Ndufs4 (NADH dehydrogenase [ubiquinone] iron-sulfur protein 4, mitochondrial) in Mus musculus (entries 1 to 233 of 466)

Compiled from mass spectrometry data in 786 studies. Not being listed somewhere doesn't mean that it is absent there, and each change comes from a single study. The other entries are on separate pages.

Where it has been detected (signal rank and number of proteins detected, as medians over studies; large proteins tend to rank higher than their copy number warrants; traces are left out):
muscle-tendon junction [rank 140 of 3400 (1 study)]
right ventricle [rank 190 of 4800 (4 studies, 130 to 260)]
left ventricle [rank 200 of 4700 (6 studies, 120 to 490)]
colon epithelium (Mus musculus with Citrobacter rodentium) [rank 230 of 6300 (1 study)]
small intestine [rank 220 of 5200 (3 studies, 210 to 680)]
gastric epithelial cells [rank 210 of 4400 (1 study)]
hippocampal CA pyramidal cell layer [rank 210 of 3800 (1 study)]
heart [rank 200 of 3300 (39 studies, middle half 140 to 240)]
adipose tissue [rank 280 of 6500 (1 study)]
brown adipose tissue [rank 220 of 3800 (12 studies, middle half 180 to 290)]
soleus muscle [rank 190 of 2700 (9 studies, middle half 150 to 290)]
left atrium [rank 280 of 5300 (2 studies, 190 to 360)]
dentate gyrus granule cell layer [rank 240 of 3700 (1 study)]
extensor digitorum longus muscle [rank 230 of 3400 (2 studies, 170 to 290)]
renal proximal tubule cells [rank 180 of 2000 (1 study)]
heart infarct border zone [rank 220 of 2900 (1 study)]
Purkinje cells [rank 220 of 2600 (1 study)]
cardiomyocytes [rank 170 of 1600 (4 studies, 93 to 240)]
muscle [rank 260 of 3500 (2 studies, 230 to 280)]
skeletal muscle fibers [rank 180 of 1700 (2 studies, 120 to 230)]
right atrium [rank 330 of 5500 (2 studies, 230 to 430)]
olfactory bulb [rank 280 of 3600 (3 studies, 210 to 770)]
plantaris muscle [rank 81 of 300 (1 study)]
gonadal adipose tissue [rank 380 of 6400 (1 study)]
skeletal muscle [rank 280 of 3200 (16 studies, middle half 190 to 340)]
tibialis anterior muscle [rank 220 of 1900 (4 studies, 86 to 580)]
kidney tubules [rank 400 of 6100 (2 studies, 230 to 560)]
large intestine [rank 440 of 7300 (1 study)]
splenic red pulp macrophages [rank 450 of 6400 (1 study)]
heart left ventricle [rank 270 of 2200 (7 studies, 140 to 350)]
circle of Willis [rank 390 of 4000 (1 study)]
hypothalamus [rank 410 of 3900 (9 studies, middle half 340 to 680)]
primary hepatocytes [rank 470 of 4900 (2 studies, 320 to 620)]
frontal cortex [rank 440 of 4200 (3 studies, 210 to 440)]
abscess interface (Mus musculus with Staphylococcus aureus) [rank 320 of 2200 (1 study)]
orthotopic ovarian tumor [rank 220 of 930 (1 study)]
pancreatic cancer cells [rank 610 of 7100 (1 study)]
intestine [rank 630 of 7600 (3 studies, 350 to 1600)]
colon epithelial cells [rank 510 of 4700 (5 studies, 340 to 3200)]
forebrain excitatory neurons [rank 520 of 4700 (1 study)]
gastrocnemius muscle [rank 420 of 3100 (6 studies, 210 to 760)]
cerebellum [rank 460 of 3600 (11 studies, middle half 370 to 950)]
kidney [rank 530 of 4800 (26 studies, middle half 360 to 720)]
hepatocytes [rank 570 of 5300 (4 studies, 310 to 1000)]
intestinal epithelial cells [rank 680 of 7300 (1 study)]
thoracic aorta [rank 720 of 7900 (1 study)]
flexor digitorum brevis muscle [rank 330 of 1700 (1 study)]
cardiac outflow tract [rank 650 of 6200 (1 study)]
subcutaneous white adipose tissue [rank 660 of 6100 (3 studies, 430 to 1500)]
pancreatic islets [rank 640 of 5700 (6 studies, 300 to 1600)]
striatum [rank 580 of 4700 (11 studies, middle half 470 to 710)]
motor cortex [rank 390 of 2100 (1 study)]
small intestine epithelium [rank 560 of 4200 (2 studies, 480 to 630)]
quadriceps muscle [rank 480 of 3100 (3 studies, 340 to 490)]
intestinal crypts [rank 560 of 4100 (1 study)]
brain endothelial cells [rank 580 of 4300 (5 studies, 320 to 1500)]
ventral tegmental area [rank 510 of 3200 (1 study)]
thalamus [rank 660 of 5200 (2 studies, 450 to 880)]
mixed forebrain culture [rank 530 of 3300 (1 study)]
kidney cortex [rank 380 of 1700 (2 studies, 240 to 530)]
dorsal root ganglion [rank 820 of 7900 (3 studies, 710 to 830)]
pelvis [rank 730 of 6100 (1 study)]
brain [rank 650 of 4700 (42 studies, middle half 450 to 1200)]
kidney glomerulus [rank 890 of 8800 (1 study)]
cerebral cortex [rank 660 of 4500 (15 studies, middle half 480 to 1000)]
peritoneal macrophages [rank 810 of 6800 (1 study)]
hematopoietic progenitor cells [rank 800 of 6600 (1 study)]
brainstem [rank 580 of 3300 (1 study)]
astrocytes [rank 830 of 6800 (2 studies, 320 to 1300)]
cortex [rank 520 of 2500 (5 studies, 270 to 740)]
hippocampus [rank 670 of 4200 (44 studies, middle half 520 to 910)]
C2C12 myotubes [rank 640 of 3700 (4 studies, 190 to 1500)]
gonadal white adipocytes [rank 920 of 7600 (1 study)]
neural retina [rank 840 of 6200 (2 studies, 750 to 920)]
MIN6 cells [rank 800 of 5600 (2 studies, 460 to 1100)]
spinal cord [rank 610 of 3300 (5 studies, 400 to 740)]
pluripotent stem cells [rank 910 of 7000 (1 study)]
prefrontal cortex [rank 820 of 5600 (4 studies, 500 to 1200)]
diaphragm [rank 860 of 6100 (1 study)]
triceps brachii muscle [rank 500 of 2000 (1 study)]
forearm bone [rank 890 of 6400 (1 study)]
corpus callosum [rank 800 of 5100 (2 studies, 540 to 1100)]
stomach [rank 980 of 7700 (3 studies, 350 to 1100)]
submandibular gland [rank 700 of 3900 (1 study)]
pancreatic cancer organoids [rank 810 of 5100 (1 study)]
nucleus accumbens [rank 500 of 1900 (3 studies, 350 to 3200)]
ventral mesencephalon [rank 450 of 1500 (1 study)]
aorta [rank 740 of 4000 (4 studies, 640 to 1500)]
medial forebrain bundle [rank 450 of 1500 (1 study)]
bone marrow [rank 950 of 6200 (3 studies, 730 to 2300)]
liver [rank 810 of 4500 (93 studies, middle half 580 to 1100)]
glomerulus [rank 790 of 4200 (5 studies, 240 to 1900)]
liver-recruited macrophages [rank 840 of 4600 (1 study)]
kidney abscess (Mus musculus with Staphylococcus aureus) [rank 570 of 2100 (1 study)]
primary neurons [rank 1200 of 9200 (1 study)]
marginal zone B cells [rank 880 of 4900 (1 study)]
splenic marginal zone B cells [rank 880 of 4900 (1 study)]
microglia [rank 980 of 6000 (9 studies, middle half 760 to 1300)]
forebrain [rank 870 of 4700 (2 studies, 680 to 1100)]
caudate putamen [rank 500 of 1500 (1 study)]
tendon [rank 700 of 3000 (2 studies, 280 to 1100)]
kidney (Mus musculus with Mouse kidney parvovirus) [rank 600 of 2100 (1 study)]
cortical cultures [rank 880 of 4200 (1 study)]
pancreas [rank 1100 of 7000 (3 studies, 500 to 1600)]
Hoxb8-derived macrophages [rank 890 of 4300 (1 study)]
hippocampal neurons [rank 1200 of 7300 (2 studies, 1100 to 1200)]
retina [rank 910 of 4400 (13 studies, middle half 680 to 1200)]
superior mesenteric artery [rank 680 of 2400 (1 study)]
oocytes and preimplantation embryos [rank 720 of 2600 (1 study)]
sciatic nerve [rank 1200 of 6700 (4 studies, 1100 to 1400)]
cultured hippocampal neurons [rank 940 of 4400 (1 study)]
embryonic cerebral cortex [rank 1100 of 6200 (2 studies, 1000 to 1200)]
femur [rank 870 of 3700 (2 studies, 830 to 910)]
jejunum [rank 1100 of 5400 (3 studies, 910 to 2700)]
dentate gyrus [rank 900 of 3800 (2 studies, 740 to 1100)]
aortic root [rank 720 of 2400 (1 study)]
hepatoma cells [rank 1400 of 8600 (1 study)]
Hoxb8 progenitor cells [rank 1000 of 4800 (1 study)]
paw skin [rank 1200 of 6900 (2 studies, 1100 to 1400)]
B16 cells [rank 1100 of 5600 (1 study)]
epididymal white adipose tissue [rank 1000 of 4800 (5 studies, 910 to 1200)]
cecum [rank 990 of 4200 (1 study)]
medial prefrontal cortex [rank 750 of 2400 (1 study)]
colon [rank 900 of 3400 (11 studies, middle half 750 to 1300)]
hippocampal graft (Homo sapiens with Mus musculus) [rank 1400 of 7600 (1 study)]
prostate [rank 870 of 3100 (2 studies, 840 to 890)]
IMG microglial cells [rank 1400 of 7700 (2 studies, 1200 to 1600)]
cerebral microvessels [rank 760 of 2300 (1 study)]
lung adenocarcinoma cells [rank 1200 of 5500 (1 study)]
KP-1 cells [rank 970 of 3600 (1 study)]
glomeruli [rank 1600 of 9700 (1 study)]
thymus [rank 1400 of 7800 (3 studies, 1000 to 2400)]
cone photoreceptors [rank 550 of 1100 (1 study)]
proximal colon [rank 1300 of 5900 (1 study)]
mesangial cells [rank 1000 of 3500 (1 study)]
Th17 cells [rank 1300 of 6000 (1 study)]
sperm [rank 1100 of 4200 (3 studies, 1000 to 1300)]
KPK cells [rank 1000 of 3700 (1 study)]
mast cells [rank 1400 of 6600 (1 study)]
distal colon [rank 1300 of 6000 (1 study)]
cortical astrocytes [rank 1400 of 6500 (1 study)]
peritoneal exudate cells [rank 1200 of 4700 (1 study)]
ear dermis [rank 790 of 2000 (1 study)]
sublingual gland [rank 1100 of 3900 (1 study)]
intestinal organoids [rank 1200 of 4600 (3 studies, 910 to 1900)]
Neuro-2a cells [rank 1500 of 6900 (3 studies, 1300 to 1900)]
BV-2 cells [rank 1400 of 6000 (5 studies, 1200 to 2500)]
calvarial osteoblasts [rank 1300 of 4800 (1 study)]
visceral adipose tissue [rank 1500 of 6300 (2 studies, 640 to 2300)]
reticulocytes [rank 810 of 1900 (1 study)]
subcutaneous adipose tissue [rank 1500 of 6200 (2 studies, 610 to 2300)]
lung [rank 1400 of 5700 (18 studies, middle half 1000 to 2000)]
lineage-negative bone marrow cells [rank 1200 of 4000 (1 study)]
cortical GFP-negative cells [rank 1200 of 3900 (2 studies, 930 to 1400)]
inhibitory forebrain neurons [rank 1200 of 3800 (1 study)]
cultured microglia [rank 1600 of 7000 (1 study)]
back skin dermis [rank 830 of 1900 (1 study)]
spleen [rank 1600 of 6600 (11 studies, middle half 1000 to 2100)]
macrophages [rank 1400 of 5500 (2 studies, 850 to 2000)]
tenocytes [rank 1500 of 6200 (1 study)]
podocytes [rank 1400 of 5500 (2 studies, 1400 to 1500)]
trachea [rank 700 of 1300 (1 study)]
natural killer cells [rank 1300 of 4600 (1 study)]
fibroblasts [rank 1600 of 6400 (2 studies, 1300 to 1900)]
cortico-hippocampal neurons [rank 1200 of 3800 (1 study)]
spleen B cells [rank 1600 of 5900 (2 studies, 1400 to 1700)]
ileum [rank 1200 of 3600 (2 studies, 710 to 1800)]
colon crypt stem cells [rank 830 of 1600 (1 study)]
calvaria [rank 1400 of 4600 (1 study)]
neural stem cells [rank 1300 of 4000 (3 studies, 1200 to 2300)]
muscle stem cells [rank 1600 of 5900 (2 studies, 810 to 2400)]
spinal cord stem cell cultures [rank 1500 of 4900 (1 study)]
γδT17 cells [rank 1600 of 6100 (1 study)]
peritoneal mast cells [rank 1400 of 4700 (1 study)]
Paneth cells [rank 1400 of 4600 (1 study)]
LLC cells [rank 1600 of 5500 (1 study)]
forepaw [rank 1300 of 3500 (1 study)]
colon absorptive progenitor cells [rank 860 of 1600 (1 study)]
colon enterocytes [rank 830 of 1500 (1 study)]
Paneth cells (Mus musculus with Salmonella enterica) [rank 1400 of 4600 (1 study)]
pre-B cells [rank 1200 of 3000 (2 studies, 770 to 1600)]
colonic mucus [rank 840 of 1500 (1 study)]
neuroblastoma tumor [rank 2000 of 8200 (2 studies)]
B16-F10 cells [rank 1900 of 7400 (1 study)]
urine [rank 1000 of 2000 (1 study)]
glomerular endothelial cells [rank 1500 of 4000 (1 study)]
embryonic fibroblasts [rank 1900 of 6400 (21 studies, middle half 1400 to 2300)]
CD8+ T cells [rank 1900 of 6600 (13 studies, middle half 1600 to 2400)]
lymph node T cells [rank 2000 of 7000 (1 study)]
hippocampal slice culture [rank 990 of 1800 (1 study)]
cortical cultures (Mus musculus with Human alphaherpesvirus 1) [rank 1500 of 4100 (1 study)]
bone marrow-derived macrophages [rank 1900 of 6200 (8 studies, middle half 1700 to 2500)]
immortalized macrophages [rank 1400 of 3400 (2 studies, 1100 to 1700)]
alveolar macrophages [rank 1500 of 4000 (1 study)]
skin [rank 1300 of 2600 (4 studies, 1000 to 1600)]
ovary [rank 2100 of 6900 (2 studies, 1000 to 3100)]
blood progenitor cells [rank 2300 of 8300 (1 study)]
CGR8 cells [rank 1900 of 6000 (1 study)]
round spermatids [rank 2000 of 6100 (2 studies, 1700 to 2200)]
cortical neurons [rank 1800 of 5500 (7 studies, 730 to 3000)]
back skin [rank 1500 of 3600 (1 study)]
skin fibroblasts [rank 1800 of 5400 (1 study)]
primary myoblasts [rank 1800 of 5000 (2 studies, 1500 to 2100)]
immortalized bone marrow-derived macrophages [rank 1600 of 3900 (4 studies, 940 to 2500)]
oocytes [rank 1600 of 3700 (3 studies, 1000 to 2000)]
C2C12 cells [rank 2000 of 6100 (2 studies, 920 to 3100)]
naive CD8+ T cells [rank 1800 of 4700 (2 studies, 1400 to 2200)]
N9 microglia [rank 2100 of 6300 (1 study)]
2-cell embryo [rank 1200 of 2200 (1 study)]
rectus femoris muscle [rank 1400 of 2700 (1 study)]
preCFU-E bone marrow progenitors [rank 1800 of 4400 (1 study)]
testis [rank 1900 of 5200 (9 studies, middle half 1600 to 2200)]
blood basophils [rank 1600 of 3700 (1 study)]
preosteoclasts [rank 2000 of 5600 (1 study)]
activated B cells [rank 2400 of 7800 (2 studies, 2100 to 2600)]
Hoxb8-FL cells [rank 1400 of 2600 (1 study)]
bone marrow pro/pre-B cells [rank 1800 of 4200 (1 study)]
MutuDC cells [rank 2200 of 6400 (1 study)]
1-cell embryo [rank 1400 of 2500 (1 study)]
CD4+ T cells [rank 2100 of 6100 (9 studies, middle half 1800 to 2200)]
3T3-L1 adipocytes [rank 1500 of 3000 (1 study)]
spermatogonia [rank 2200 of 5900 (2 studies, 2000 to 2400)]
NSC-34 cells [rank 2300 of 6300 (1 study)]
AML cells [rank 2200 of 5600 (1 study)]
alveolar type 2 cells [rank 1800 of 3700 (1 study)]
4-cell embryo [rank 1700 of 3600 (2 studies, 1100 to 2300)]
mini-oocytes [rank 2300 of 6000 (1 study)]
iKras PDAC cells [rank 2100 of 5100 (1 study)]
8-cell embryo [rank 1800 of 3900 (2 studies, 1400 to 2300)]
Hepa 1-6 cells [rank 2300 of 6100 (2 studies, 660 to 4000)]
AML12 cells [rank 1900 of 4100 (3 studies, 1300 to 2300)]
small cell lung cancer cells [rank 2200 of 5700 (1 study)]
T cells [rank 2300 of 6100 (3 studies, 1900 to 2600)]